Oryza sativa Os07g0585000 (Os07g0585000 protein)

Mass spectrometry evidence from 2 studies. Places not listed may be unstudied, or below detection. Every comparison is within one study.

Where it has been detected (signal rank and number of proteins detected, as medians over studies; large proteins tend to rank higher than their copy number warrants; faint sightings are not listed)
* shoot (Oryza sativa with Rhizoctonia solani) — rank 1700 of 4300 (1 study)
* shoot — rank 1800 of 4300 (1 study)
* leaf — rank 3400 of 6200 (1 study)